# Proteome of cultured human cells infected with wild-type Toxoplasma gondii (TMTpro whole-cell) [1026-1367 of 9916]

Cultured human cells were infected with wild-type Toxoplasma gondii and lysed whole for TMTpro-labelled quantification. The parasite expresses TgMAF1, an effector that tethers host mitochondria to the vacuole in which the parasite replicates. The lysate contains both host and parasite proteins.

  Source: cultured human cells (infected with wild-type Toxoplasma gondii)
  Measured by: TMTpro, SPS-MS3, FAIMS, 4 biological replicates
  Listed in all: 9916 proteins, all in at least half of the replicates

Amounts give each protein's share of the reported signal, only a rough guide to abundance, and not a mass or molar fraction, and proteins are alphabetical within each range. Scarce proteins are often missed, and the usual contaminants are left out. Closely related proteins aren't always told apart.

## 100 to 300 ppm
  ACADVL Very long-chain specific acyl-CoA dehydrogenase, mitochondrial from Homo sapiens
  AHCY Adenosylhomocysteinase from Homo sapiens
  ALDH7A1 Alpha-aminoadipic semialdehyde dehydrogenase from Homo sapiens
  ARID2 AT-rich interactive domain-containing protein 2 from Homo sapiens
  ATP6V1E1 V-type proton ATPase subunit E 1 from Homo sapiens
  BAZ1A Bromodomain adjacent to zinc finger domain protein 1A from Homo sapiens
  BCAP31 B-cell receptor-associated protein 31 from Homo sapiens
  BCAS2 Pre-mRNA-splicing factor SPF27 from Homo sapiens
  BPTF Nucleosome-remodeling factor subunit BPTF from Homo sapiens
  BUD31 Protein BUD31 homolog from Homo sapiens
  CALM3/CALM2/CALM1 Calmodulin-3 from Homo sapiens
  CBX5 Chromobox protein homolog 5 from Homo sapiens
  CCAR1 Cell division cycle and apoptosis regulator protein 1 from Homo sapiens
  CD55 Complement decay-accelerating factor from Homo sapiens
  CDCA2 Cell division cycle associated 2 from Homo sapiens
  CDK1 Cyclin-dependent kinase 1 from Homo sapiens
  CHCHD2 Coiled-coil-helix-coiled-coil-helix domain-containing protein 2 from Homo sapiens
  CHD1 Chromodomain-helicase-DNA-binding protein 1 from Homo sapiens
  CHTOP Chromatin target of PRMT1 protein from Homo sapiens
  CIRBP Cold-inducible RNA-binding protein from Homo sapiens
  CKAP5 Cytoskeleton-associated protein 5 from Homo sapiens
  CLIC1 Chloride intracellular channel protein 1 from Homo sapiens
  CLPB Mitochondrial disaggregase from Homo sapiens
  COLGALT1 Procollagen galactosyltransferase 1 from Homo sapiens
  CORO1B Coronin-1B from Homo sapiens
  CTNND1 Catenin delta-1 from Homo sapiens
  CTTN Src substrate cortactin from Homo sapiens
  CUL4A Cullin-4A from Homo sapiens
  DARS2 Aspartate--tRNA ligase, mitochondrial from Homo sapiens
  DBN1 Drebrin from Homo sapiens
  DLST Dihydrolipoyllysine-residue succinyltransferase component of 2-oxoglutarate dehydrogenase complex, mitochondrial from Homo sapiens
  DNMT1 DNA (cytosine-5)-methyltransferase 1 from Homo sapiens
  DTYMK Thymidylate kinase from Homo sapiens
  EBNA1BP2 Probable rRNA-processing protein EBP2 from Homo sapiens
  EEF1B2 Elongation factor 1-beta from Homo sapiens
  EGFR Epidermal growth factor receptor from Homo sapiens
  EIF2S1 Eukaryotic translation initiation factor 2 subunit 1 from Homo sapiens
  EIF3D Eukaryotic translation initiation factor 3 subunit D from Homo sapiens
  EPB41L2 Band 4.1-like protein 2 from Homo sapiens
  ESYT1 Extended synaptotagmin-1 from Homo sapiens
  FEN1 Flap endonuclease 1 from Homo sapiens
  FUS RNA-binding protein FUS from Homo sapiens
  G3BP2 Ras GTPase-activating protein-binding protein 2 from Homo sapiens
  G6PD Glucose-6-phosphate 1-dehydrogenase from Homo sapiens
  GADD45GIP1 Large ribosomal subunit protein mL64 from Homo sapiens
  GATD3 Glutamine amidotransferase-like class 1 domain-containing protein 3, mitochondrial from Homo sapiens
  GDI2 Rab GDP dissociation inhibitor beta from Homo sapiens
  GLG1 Golgi apparatus protein 1 from Homo sapiens
  GNS N-acetylglucosamine-6-sulfatase from Homo sapiens
  GPD2 Glycerol-3-phosphate dehydrogenase, mitochondrial from Homo sapiens
  H2AZ2/H2AZ1 Histone H2A.V from Homo sapiens
  HDAC2 Histone deacetylase 2 from Homo sapiens
  HDGF Hepatoma-derived growth factor from Homo sapiens
  HP1BP3 Heterochromatin protein 1-binding protein 3 from Homo sapiens
  HSPH1 Heat shock protein 105 kDa from Homo sapiens
  IARS1 Isoleucine--tRNA ligase, cytoplasmic from Homo sapiens
  IKBIP Inhibitor of nuclear factor kappa-B kinase-interacting protein from Homo sapiens
  IMPDH2 Inosine-5'-monophosphate dehydrogenase 2 from Homo sapiens
  INCENP Inner centromere protein from Homo sapiens
  KDM2A Lysine-specific demethylase 2A from Homo sapiens
  KGD4 Alpha-ketoglutarate dehydrogenase component 4 from Homo sapiens
  KIF23 Kinesin-like protein KIF23 from Homo sapiens
  KIF4A Chromosome-associated kinesin KIF4A from Homo sapiens
  LAP3 Cytosol aminopeptidase from Homo sapiens
  LARP1 La-related protein 1 from Homo sapiens
  LGALS1 Galectin-1 from Homo sapiens
  LMO7 LIM domain only protein 7 from Homo sapiens
  LUC7L2 Putative RNA-binding protein Luc7-like 2 from Homo sapiens
  MAP4 Microtubule-associated protein 4 from Homo sapiens
  MCCC2 Methylcrotonoyl-CoA carboxylase beta chain, mitochondrial from Homo sapiens
  MCM3 DNA replication licensing factor MCM3 from Homo sapiens
  MDH1 Malate dehydrogenase, cytoplasmic from Homo sapiens
  MDN1 Midasin from Homo sapiens
  MIA3 Transport and Golgi organization protein 1 homolog from Homo sapiens
  MPHOSPH10 U3 small nucleolar ribonucleoprotein protein MPP10 from Homo sapiens
  MRPL14 Large ribosomal subunit protein uL14m from Homo sapiens
  MRPL44 Large ribosomal subunit protein mL44 from Homo sapiens
  MRPL47 Large ribosomal subunit protein uL29m from Homo sapiens
  MRPL9 Large ribosomal subunit protein bL9m from Homo sapiens
  MRPS23 Small ribosomal subunit protein mS23 from Homo sapiens
  MRPS31 Small ribosomal subunit protein mS31 from Homo sapiens
  MSH6 DNA mismatch repair protein Msh6 from Homo sapiens
  MTA1 Metastasis-associated protein MTA1 from Homo sapiens
  MTDH Protein LYRIC from Homo sapiens
  MTREX Exosome RNA helicase MTR4 from Homo sapiens
  NASP Nuclear autoantigenic sperm protein from Homo sapiens
  NDUFA9 NADH dehydrogenase [ubiquinone] 1 alpha subcomplex subunit 9, mitochondrial from Homo sapiens
  NDUFAF4 NADH dehydrogenase [ubiquinone] 1 alpha subcomplex assembly factor 4 from Homo sapiens
  NDUFB10 NADH dehydrogenase [ubiquinone] 1 beta subcomplex subunit 10 from Homo sapiens
  NUCB1 Nucleobindin-1 from Homo sapiens
  NUCB2 Nucleobindin-2 from Homo sapiens
  NUP210 Nuclear pore membrane glycoprotein 210 from Homo sapiens
  NUP54 Nucleoporin p54 from Homo sapiens
  NUP93 Nuclear pore complex protein Nup93 from Homo sapiens
  NVL Nuclear valosin-containing protein-like from Homo sapiens
  OPA1 Dynamin-like GTPase OPA1, mitochondrial from Homo sapiens
  P3H1 Prolyl 3-hydroxylase 1 from Homo sapiens
  PAF1 RNA polymerase II-associated factor 1 homolog from Homo sapiens
  PAM16 Mitochondrial import inner membrane translocase subunit TIM16 from Homo sapiens
  PCBP2 Poly(rC)-binding protein 2 from Homo sapiens
  PCK2 Phosphoenolpyruvate carboxykinase [GTP], mitochondrial from Homo sapiens
  PDCD6 Programmed cell death protein 6 from Homo sapiens
  PDIA6 Protein disulfide-isomerase A6 from Homo sapiens
  PDS5A Sister chromatid cohesion protein PDS5 homolog A from Homo sapiens
  PFDN1 Prefoldin subunit 1 from Homo sapiens
  PHF3 PHD finger protein 3 from Homo sapiens
  PHGDH D-3-phosphoglycerate dehydrogenase from Homo sapiens
  PHIP PH-interacting protein from Homo sapiens
  PITRM1 Presequence protease, mitochondrial from Homo sapiens
  PLOD2 Procollagen-lysine,2-oxoglutarate 5-dioxygenase 2 from Homo sapiens
  PMPCB Mitochondrial-processing peptidase subunit beta from Homo sapiens
  POLDIP3 Polymerase delta-interacting protein 3 from Homo sapiens
  POLR2B DNA-directed RNA polymerase II subunit RPB2 from Homo sapiens
  PRDX3 Thioredoxin-dependent peroxide reductase, mitochondrial from Homo sapiens
  PRP4K Serine/threonine-protein kinase PRP4 homolog from Homo sapiens
  PRPF3 U4/U6 small nuclear ribonucleoprotein Prp3 from Homo sapiens
  PRPF31 U4/U6 small nuclear ribonucleoprotein Prp31 from Homo sapiens
  PRPF4 U4/U6 small nuclear ribonucleoprotein Prp4 from Homo sapiens
  PSMA2 Proteasome subunit alpha type-2 from Homo sapiens
  PSMA6 Proteasome subunit alpha type-6 from Homo sapiens
  PSMA7 Proteasome subunit alpha type-7 from Homo sapiens
  PSMC2 26S proteasome regulatory subunit 7 from Homo sapiens
  PSPC1 Paraspeckle component 1 from Homo sapiens
  PTRH2 Peptidyl-tRNA hydrolase 2, mitochondrial from Homo sapiens
  PYCR1 Pyrroline-5-carboxylate reductase 1, mitochondrial from Homo sapiens
  RAC1 Ras-related C3 botulinum toxin substrate 1 from Homo sapiens
  RACK1 Small ribosomal subunit protein RACK1 from Homo sapiens
  RAE1 mRNA export factor RAE1 from Homo sapiens
  RAP1B/RAP1A/RAP1BL Ras-related protein Rap-1b from Homo sapiens
  RARS1 Arginine--tRNA ligase, cytoplasmic from Homo sapiens
  RBBP7 Histone-binding protein RBBP7 from Homo sapiens
  RBM26 RNA-binding protein 26 from Homo sapiens
  REXO4 RNA exonuclease 4 from Homo sapiens
  RFC4 Replication factor C subunit 4 from Homo sapiens
  RHOA Transforming protein RhoA from Homo sapiens
  RPL11 Large ribosomal subunit protein uL5 from Homo sapiens
  RPL12 Large ribosomal subunit protein uL11 from Homo sapiens
  RPL14 Large ribosomal subunit protein eL14 from Homo sapiens
  RPL21 Large ribosomal subunit protein eL21 from Homo sapiens
  RPL24 Large ribosomal subunit protein eL24 from Homo sapiens
  RPL34 Large ribosomal subunit protein eL34 from Homo sapiens
  RPL35 Large ribosomal subunit protein uL29 from Homo sapiens
  RPS11 Small ribosomal subunit protein uS17 from Homo sapiens
  RPS27 Small ribosomal subunit protein eS27 from Homo sapiens
  RPSA Small ribosomal subunit protein uS2 from Homo sapiens
  SEC22B Vesicle-trafficking protein SEC22b from Homo sapiens
  SET/SETSIP Protein SET from Homo sapiens
  SF3A3 Splicing factor 3A subunit 3 from Homo sapiens
  SFXN1 Sideroflexin-1 from Homo sapiens
  SLC25A24 Mitochondrial adenyl nucleotide antiporter SLC25A24 from Homo sapiens
  SLC25A3 Solute carrier family 25 member 3 from Homo sapiens
  SMARCE1 SWI/SNF-related matrix-associated actin-dependent regulator of chromatin subfamily E member 1 from Homo sapiens
  SNRNP40 U5 small nuclear ribonucleoprotein 40 kDa protein from Homo sapiens
  SNRPB2 U2 small nuclear ribonucleoprotein B'' from Homo sapiens
  SPEN Msx2-interacting protein from Homo sapiens
  SPTBN2 Spectrin beta chain, non-erythrocytic 2 from Homo sapiens
  SRPRA Signal recognition particle receptor subunit alpha from Homo sapiens
  SRSF10 Serine/arginine-rich splicing factor 10 from Homo sapiens
  SSRP1 FACT complex subunit SSRP1 from Homo sapiens
  STOML2 Stomatin-like protein 2, mitochondrial from Homo sapiens
  SUCLG2 Succinate--CoA ligase [GDP-forming] subunit beta, mitochondrial from Homo sapiens
  SUPT5H Transcription elongation factor SPT5 from Homo sapiens
  SUPT6H Transcription elongation factor SPT6 from Homo sapiens
  TBL2 Transducin beta-like protein 2 from Homo sapiens
  TECR Very-long-chain enoyl-CoA reductase from Homo sapiens
  TGGT1_200360 Transmembrane protein from Toxoplasma gondii
  TGGT1_202390 S15 sporozoite-expressed protein from Toxoplasma gondii
  TGGT1_202830 Putative Elicitor-responsive protein from Toxoplasma gondii
  TGGT1_202840 FHA domain-containing protein from Toxoplasma gondii
  TGGT1_202870 SAP domain-containing protein from Toxoplasma gondii
  TGGT1_203370 Small-subunit processome Utp12 domain-containing protein from Toxoplasma gondii
  TGGT1_203450 DUF3228 domain-containing protein from Toxoplasma gondii
  TGGT1_203490 GNL3L/Grn1 GTPase from Toxoplasma gondii
  TGGT1_205010 Putative U2 small nuclear ribonucleoprotein family protein from Toxoplasma gondii
  TGGT1_205130 VOC domain-containing protein from Toxoplasma gondii
  TGGT1_205220 Putative U5 snRNP-associated subunit from Toxoplasma gondii
  TGGT1_205320 Uncharacterized protein from Toxoplasma gondii
  TGGT1_205510 Putative nucleolar protein 5 from Toxoplasma gondii
  TGGT1_205580 Nuclear factor NF4 from Toxoplasma gondii
  TGGT1_207240 Ubiquitin-like domain-containing protein from Toxoplasma gondii
  TGGT1_207370 Uncharacterized protein from Toxoplasma gondii
  TGGT1_208530 Nicotinate phosphoribosyltransferase from Toxoplasma gondii
  TGGT1_208560 Carrier superfamily protein from Toxoplasma gondii
  TGGT1_208730 Putative microneme protein from Toxoplasma gondii
  TGGT1_209160 Glycylpeptide N-tetradecanoyltransferase from Toxoplasma gondii
  TGGT1_209210 K Homology domain-containing protein from Toxoplasma gondii
  TGGT1_209260 Putative cytochrome c oxidase subunit from Toxoplasma gondii
  TGGT1_209290 Ribosomal protein RPS28 from Toxoplasma gondii
  TGGT1_211250 Uncharacterized protein from Toxoplasma gondii
  TGGT1_211690 AAA family protein from Toxoplasma gondii
  TGGT1_212290 Ribosomal protein RPS19 from Toxoplasma gondii
  TGGT1_213900 Regulator of chromosome condensation RCC1 from Toxoplasma gondii
  TGGT1_214440 holo-[acyl-carrier-protein] synthase from Toxoplasma gondii
  TGGT1_214490 Peptidase M16 inactive domain-containing protein from Toxoplasma gondii
  TGGT1_214790 Glycoprotein from Toxoplasma gondii
  TGGT1_215280 Succinate dehydrogenase [ubiquinone] iron-sulfur subunit, mitochondrial from Toxoplasma gondii
  TGGT1_215980 Transmembrane protein from Toxoplasma gondii
  TGGT1_216590 HEAT repeat-containing protein from Toxoplasma gondii
  TGGT1_216790 Putative ATP-binding cassette sub-family E member 1 from Toxoplasma gondii
  TGGT1_218760 Putative SNAP protein (Soluble N-ethylmaleimide-sensitive factor Attachment Protein) from Toxoplasma gondii
  TGGT1_218940 Uncharacterized protein from Toxoplasma gondii
  TGGT1_219140 EF-1 guanine nucleotide exchange domain-containing protein from Toxoplasma gondii
  TGGT1_219550 dihydrolipoyllysine-residue succinyltransferase from Toxoplasma gondii
  TGGT1_219590 RuvB-like helicase from Toxoplasma gondii
  TGGT1_219860 DNA replication licensing factor MCM6 from Toxoplasma gondii
  TGGT1_220100 ribose-phosphate diphosphokinase from Toxoplasma gondii
  TGGT1_221510 Uncharacterized protein from Toxoplasma gondii
  TGGT1_221950 Putative splicesome-associated protein from Toxoplasma gondii
  TGGT1_222160 Aldehyde dehydrogenase from Toxoplasma gondii
  TGGT1_223710 Tetratricopeptide repeat-containing protein from Toxoplasma gondii
  TGGT1_223920 Rhoptry neck protein RON3 from Toxoplasma gondii
  TGGT1_225060 protein-disulfide reductase from Toxoplasma gondii
  TGGT1_225125 Pre-rRNA processing protein from Toxoplasma gondii
  TGGT1_225160 Transmembrane protein from Toxoplasma gondii
  TGGT1_226910 Glycogen debranching enzyme from Toxoplasma gondii
  TGGT1_227030 Immune mapped protein 2 N-terminal domain-containing protein from Toxoplasma gondii
  TGGT1_227650 Putative microtubule-associated protein RP/EB family from Toxoplasma gondii
  TGGT1_228150 Uncharacterized protein from Toxoplasma gondii
  TGGT1_228630 MIR domain-containing protein from Toxoplasma gondii
  TGGT1_229000 Kelch repeat-containing protein from Toxoplasma gondii
  TGGT1_229140 MaoC family domain-containing protein from Toxoplasma gondii
  TGGT1_229930 p25-alpha family protein from Toxoplasma gondii
  TGGT1_230340 Uncharacterized protein from Toxoplasma gondii
  TGGT1_233520 RNA helicase from Toxoplasma gondii
  TGGT1_233680 Nuclear migration protein nudC from Toxoplasma gondii
  TGGT1_234360 DNA topoisomerase I from Toxoplasma gondii
  TGGT1_235020 Beta'-coat protein from Toxoplasma gondii
  TGGT1_236970 SWI2/SNF2-containing PHD finger protein from Toxoplasma gondii
  TGGT1_237140 pyridoxal 5'-phosphate synthase (glutamine hydrolyzing) from Toxoplasma gondii
  TGGT1_237180 Uncharacterized protein from Toxoplasma gondii
  TGGT1_238040A protein disulfide-isomerase from Toxoplasma gondii
  TGGT1_238180 Putative 26s proteasome regulatory complex subunit from Toxoplasma gondii
  TGGT1_239310 ribose-5-phosphate isomerase from Toxoplasma gondii
  TGGT1_239330 Ribosomal protein L37 from Toxoplasma gondii
  TGGT1_239490 2-oxoisovalerate dehydrogenase subunit alpha from Toxoplasma gondii
  TGGT1_239500 Proteasome subunit alpha type from Toxoplasma gondii
  TGGT1_240590 DNA-directed RNA polymerase II RPB5 from Toxoplasma gondii
  TGGT1_243920 DNA helicase from Toxoplasma gondii
  TGGT1_244390 Coatomer epsilon subunit protein from Toxoplasma gondii
  TGGT1_245450 Uncharacterized protein from Toxoplasma gondii
  TGGT1_245490 Microneme protein MIC8 from Toxoplasma gondii
  TGGT1_245670 Pyruvate dehydrogenase E1 component subunit alpha from Toxoplasma gondii
  TGGT1_246920 Glutathione reductase from Toxoplasma gondii
  TGGT1_247350 Thioredoxin domain-containing protein from Toxoplasma gondii
  TGGT1_248600 Aspartate aminotransferase from Toxoplasma gondii
  TGGT1_249250 Ribosomal protein RPL35A from Toxoplasma gondii
  TGGT1_249670 Cathepsin B from Toxoplasma gondii
  TGGT1_250810 Ribosomal protein RPL35 from Toxoplasma gondii
  TGGT1_253440 non-specific serine/threonine protein kinase from Toxoplasma gondii
  TGGT1_256770 RNA helicase from Toxoplasma gondii
  TGGT1_257160 Uncharacterized protein from Toxoplasma gondii
  TGGT1_257350 Putative eukaryotic translation initiation factor from Toxoplasma gondii
  TGGT1_258090 Uncharacterized protein from Toxoplasma gondii
  TGGT1_258240 Chromodomain helicase DNA binding protein CHD1/SWI2/SNF2 from Toxoplasma gondii
  TGGT1_258470 Inner membrane complex protein 24 from Toxoplasma gondii
  TGGT1_259010 Putative vacuolar ATP synthase subunit d from Toxoplasma gondii
  TGGT1_259710 Protein kinase from Toxoplasma gondii
  TGGT1_260190 Microneme protein MIC13 from Toxoplasma gondii
  TGGT1_260260 Ribosomal protein RPP1 from Toxoplasma gondii
  TGGT1_260630 DnaJ family Sec63 protein from Toxoplasma gondii
  TGGT1_261010 Putative tat-binding family protein from Toxoplasma gondii
  TGGT1_261750 Rhoptry neck protein RON10 from Toxoplasma gondii
  TGGT1_263080 Uncharacterized protein from Toxoplasma gondii
  TGGT1_263470 ubiquitinyl hydrolase 1 from Toxoplasma gondii
  TGGT1_263580 Bromodomain-containing protein from Toxoplasma gondii
  TGGT1_263720 HMG (High mobility group) box domain-containing protein from Toxoplasma gondii
  TGGT1_265110 Putative ribosome biogenesis protein from Toxoplasma gondii
  TGGT1_265330 Putative cell-cycle-associated protein kinase GSK from Toxoplasma gondii
  TGGT1_266970 Ubiquitin-like domain-containing protein from Toxoplasma gondii
  TGGT1_267080 26S proteasome regulatory subunit 4 homolog from Toxoplasma gondii
  TGGT1_268750 Putative peptidyl-prolyl cis-trans isomerase E from Toxoplasma gondii
  TGGT1_268760 Uncharacterized protein from Toxoplasma gondii
  TGGT1_269690 Transmembrane protein from Toxoplasma gondii
  TGGT1_269950 Thioredoxin domain-containing protein from Toxoplasma gondii
  TGGT1_273960 Chaperonin GroS protein from Toxoplasma gondii
  TGGT1_277000 Putative transport protein Sec24 from Toxoplasma gondii
  TGGT1_277760 Putative adenylosuccinate lyase from Toxoplasma gondii
  TGGT1_279380 Uncharacterized protein from Toxoplasma gondii
  TGGT1_282070 Uncharacterized protein from Toxoplasma gondii
  TGGT1_283540 Uncharacterized protein from Toxoplasma gondii
  TGGT1_286120 Prolyl endopeptidase from Toxoplasma gondii
  TGGT1_288750 Ubiquinol-cytochrome c reductase from Toxoplasma gondii
  TGGT1_289330 Ubiquitin carboxyl-terminal hydrolase family 2 protein from Toxoplasma gondii
  TGGT1_289380 Transmembrane protein from Toxoplasma gondii
  TGGT1_289680 Ras-related protein Rab11 from Toxoplasma gondii
  TGGT1_289950 Transcription initiation factor IIF subunit alpha from Toxoplasma gondii
  TGGT1_290160 Putative sortilin from Toxoplasma gondii
  TGGT1_290200 NAD/NADP octopine/nopaline dehydrogenase, alpha-helical domain-containing protein from Toxoplasma gondii
  TGGT1_291180 Chorein N-terminal domain-containing protein from Toxoplasma gondii
  TGGT1_292280 SAG-related sequence SRS36D from Toxoplasma gondii
  TGGT1_293360 Uncharacterized protein from Toxoplasma gondii
  TGGT1_293510 Poly(ADP-ribose) polymerase and DNA-Ligase Zn-finger region domain-containing protein from Toxoplasma gondii
  TGGT1_293580 Prefoldin subunit protein from Toxoplasma gondii
  TGGT1_293630 C2H2-type domain-containing protein from Toxoplasma gondii
  TGGT1_294640 Ribonucleoside-diphosphate reductase from Toxoplasma gondii
  TGGT1_297430 Chromatin target of PRMT1 protein C-terminal domain-containing protein from Toxoplasma gondii
  TGGT1_297500 T-complex protein 1 subunit eta from Toxoplasma gondii
  TGGT1_297880 Dense granule protein DG32 from Toxoplasma gondii
  TGGT1_300280 Sm protein B from Toxoplasma gondii
  TGGT1_305980 Pyruvate dehydrogenase complex subunit PDH-E3I from Toxoplasma gondii
  TGGT1_306650 DUF6827 domain-containing protein from Toxoplasma gondii
  TGGT1_306970 dTMP kinase from Toxoplasma gondii
  TGGT1_308890 Transcription elongation factor SPT6 from Toxoplasma gondii
  TGGT1_308920 Splicing factor U2AF protein from Toxoplasma gondii
  TGGT1_310040 Putative ubiquitin conjugating enzyme E2 from Toxoplasma gondii
  TGGT1_310750 Emp24/gp25L/p24 family protein from Toxoplasma gondii
  TGGT1_310900 AP2 domain transcription factor AP2XI-2 from Toxoplasma gondii
  TGGT1_312150 Transmembrane protein from Toxoplasma gondii
  TGGT1_313290 MORN repeat-containing protein from Toxoplasma gondii
  TGGT1_313640 Transmembrane protein from Toxoplasma gondii
  TGGT1_314410 Putative aquarius from Toxoplasma gondii
  TGGT1_315780 Putative myosin regulatory light chain from Toxoplasma gondii
  TGGT1_316310 Superoxide dismutase from Toxoplasma gondii
  TGGT1_318510 Vesicle-fusing ATPase from Toxoplasma gondii
  TGGT1_318580 Glucosephosphate-mutase GPM2 from Toxoplasma gondii
  TGGT1_318710 ATP-binding cassette sub-family F member 1 from Toxoplasma gondii
  TGGT1_319340 Kelch motif protein from Toxoplasma gondii
  TGGT1_319850 Splicing factor U2AF family SnRNP auxilary factor large subunit, RRM domain-containing protein from Toxoplasma gondii
  TGGT1_320640 peptidylprolyl isomerase from Toxoplasma gondii
  TGGT1_360830 Nucleoside-triphosphatase from Toxoplasma gondii
  TGGT1_411430 Rhoptry protein ROP5 from Toxoplasma gondii
  THOC5 THO complex subunit 5 from Homo sapiens
  TOMM40 Mitochondrial import receptor subunit TOM40 homolog from Homo sapiens
  TRA2B Transformer-2 protein homolog beta from Homo sapiens
  TRIP11 Thyroid receptor-interacting protein 11 from Homo sapiens
  TSFM Elongation factor Ts, mitochondrial from Homo sapiens
  TSR1 Pre-rRNA-processing protein TSR1 homolog from Homo sapiens
  TXN Thioredoxin from Homo sapiens
  U2AF2 Splicing factor U2AF 65 kDa subunit from Homo sapiens
  UFL1 E3 UFM1-protein ligase 1 from Homo sapiens
  UGGT1 UDP-glucose:glycoprotein glucosyltransferase 1 from Homo sapiens
  UPF1 Regulator of nonsense transcripts 1 from Homo sapiens
  USP36 Ubiquitin carboxyl-terminal hydrolase 36 from Homo sapiens
  UTP20 Small subunit processome component 20 homolog from Homo sapiens
  VAPA Vesicle-associated membrane protein-associated protein A from Homo sapiens
  XRN2 5'-3' exoribonuclease 2 from Homo sapiens
  YARS1 Tyrosine--tRNA ligase, cytoplasmic from Homo sapiens
  YME1L1 ATP-dependent zinc metalloprotease YME1L1 from Homo sapiens
  YWHAE 14-3-3 protein epsilon from Homo sapiens
  YWHAG 14-3-3 protein gamma from Homo sapiens
  YWHAZ 14-3-3 protein zeta/delta from Homo sapiens
  ZC3H14 Zinc finger CCCH domain-containing protein 14 from Homo sapiens